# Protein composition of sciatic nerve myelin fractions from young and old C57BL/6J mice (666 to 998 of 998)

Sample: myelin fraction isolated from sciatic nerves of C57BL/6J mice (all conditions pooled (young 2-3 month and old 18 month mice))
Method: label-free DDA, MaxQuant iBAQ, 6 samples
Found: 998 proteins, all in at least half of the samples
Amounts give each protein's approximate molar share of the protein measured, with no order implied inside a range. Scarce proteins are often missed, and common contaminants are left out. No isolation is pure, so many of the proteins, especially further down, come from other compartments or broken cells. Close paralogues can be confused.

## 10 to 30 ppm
Abat; Abcg2; Acat2; Agk; Aldh3b1; Ank1; Anxa7; Ap2a1; Ap2a2; Apoe; Apool; Asah1; Bcap31; Bdh1; Bgn; Blvrb; Calca; Cct3; Cct7; Cct8; Cd34; Ckmt2.
Clic1; Cnn3; Col14a1; Col4a1; Cryzl2; Ctnnal1; Dbn1; Ddost; Des; Diaph2; Fdps; Flna; Fundc2; Gc; Gltp; Glul; Gna12; Golga7; Gpd2; Hmgcs1; Hp1bp3; Hspa1a/Hspa1b.
Hspa4; Iars2; Idh1; Kif5c/Kif5a; L1cam; Lgi3; Lhfpl2; Map1a; Marcksl1; Mlip; Mvp; Naxe; Nherf2; Nol3; Oxct1; Pacsin2; Pafah1b1; Parva; Pcbp1; Pdap1; Pgd; Pgm1.
Phf24; Plekhb1; Plin1; Plin3; Plpp1; Ppp2cb/Ppp2ca; Ppp3r1; Psma2; Psma6; Ptpa; Qdpr; Rheb; Rpl17; Rpl3; Sccpdh; Septin3; Serpinb1a; Slc25a20; Snta1; Sntb1; Srl; Stoml2.
Suclg1; Tgm2; Tmem30a; Tmpo; Tom1l2; Ttn; Vps35.

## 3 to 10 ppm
Abcb9; Abhd12; Acaa1a; Actr2; Adam23; Add2; Adh5; Akr1a1; Aldh3a2; Aldh7a1; Ank3; Anpep; Anxa3; Arl8a; Asph; Atad1; Atp1b2; Atp2a2; Atp6v1c1; Atp6v1h; Bag3; Bin1; Cab39; Calb2; Calu; Cand1; Capn1; Cavin2; Cbr1; Cds2.
Ces1c; Chdh; Clec10a; Clic4; Clta; Cmpk1; Col12a1; Col3a1; Cp; Cpt1a; Crat; Cyfip1/Cyfip2; Dbt; Ddx3x/Ddx3y/D1Pas1; Dlg1; Dmd; Dnaja2; Dnpep; Dpysl5; Dtna; Dync1i1; Dync1li2; Eef1d; Ehd3; Eif2s1; Eif3j1/Eif3j2; Enpep; Epb42; Faim; Fermt2.
Fn1; Frmd8; Fyn; Gap43; Glo1; Gnaz; Gpd1; Gps1; H1-1; H2-Q8/H2-K1/H2-Q7/…; Hars1; Hnrnpa1; Hnrnpa2b1; Hnrnpa3; Hpx; Hsdl1; Hsdl2; Ilk; Ina; Islr; Itpr3; Jup; Kank4; Kif21a; Kif5b; Kpna4; Lasp1; Letm1; Limch1; Lmnb2.
M6pr; Mapre3; Mapt; Mcam; Mgll; Mtch1; Ncald; Ncdn; Ncl; Nes; Nfasc; Nherf1; Npepps; Oat; Ola1; Opa1; Otub1; Pacsin1; Pc; Pccb; Pcyox1l; Pdia6; Plcb1; Plcd1; Plg; Plpp3; Por; Psat1; Psmb1; Psmb4.
Psmb5; Ralb; Rdx; Rida; Rps3; Rrbp1; Sacm1l; Sec22b; Sfxn1; Sh3gl2/Sh3gl1; Shh/Ihh; Slc1a5; Snx2; Sorbs1; Sorbs3; Sord; Spart; Sri; Stx4; Stxbp3; Taldo1; Tcp1; Timm50; Tjp1; Tmem43; Tmx3; Tns3; Tomm70; Txnl1; Ube2m.
Usp14; Usp5; Wars1; Yars1; Yes1.

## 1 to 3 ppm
Aars1; Afg3l2; Aida; Aldoc; Ano6; Ap1b1; Apmap; Arcn1; Blmh; Cacna2d1; Cast; Cdh13; Clasp2; Dctn1; Ddx1; Dnm2; Dnm3; Dock5; Dysf; Eif2s2; Ergic1; Esyt2; Exoc4.
Fmn2; Git1; Hspa4l; Iqgap2; Itga7; Itgav; Kank2; Lcp1; Maob; Map4k4; Map7d2; Mapk1; Me1; Mprip; Mtdh; Mthfd1; Mug1; Myo5a; Myo6; Myom1; Oxr1; Pdhx; Pdia4.
Plekha7; Psma1; Psmc5; Pzp; Sars1; Sh3glb2; Snap91; Snx1; Sqor; Stt3a; Stx7; Synm; Ybx1.

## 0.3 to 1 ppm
Atp6v0a1; C3; Ckap5; Clip2; Eif5; Eml2; Eprs1; Gars1; Iqgap1; Kif2a; Lnpk; Myo18a; Plekha4; Plin4; Pls3; Purb; Sparcl1; Sun2; Tln2.

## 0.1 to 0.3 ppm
Dock7; Ktn1; Usp9x.

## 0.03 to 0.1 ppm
Cgnl1; Dst.